Mesocricetus auratus Alpha-endosulfine (Ensa)

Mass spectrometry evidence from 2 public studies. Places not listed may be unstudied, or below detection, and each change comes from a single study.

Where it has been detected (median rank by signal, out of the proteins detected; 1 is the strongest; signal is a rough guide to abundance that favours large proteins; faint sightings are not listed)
• inferior colliculus — #2100 of 5000 (1 study)
• BHK-21 cells — #3800 of 7000 (1 study)

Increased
• 4 °C cold exposure vs 37 °C — hamster BHK-21 fibroblast cells — 1.6× (n=4)